NDUFA11 NADH dehydrogenase [ubiquinone] 1 alpha subcomplex subunit 11, Chlorocebus sabaeus

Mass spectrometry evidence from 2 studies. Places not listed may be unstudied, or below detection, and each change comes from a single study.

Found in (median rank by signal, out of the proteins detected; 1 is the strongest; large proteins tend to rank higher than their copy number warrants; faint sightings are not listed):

COS-7 cells | #1300 of 7900 (1 study)
Vero E6 cells | #4100 of 6100 (1 study)
Vero E6 cells (Chlorocebus sabaeus with Severe acute respiratory syndrome coronavirus 2) | #4200 of 6100 (1 study)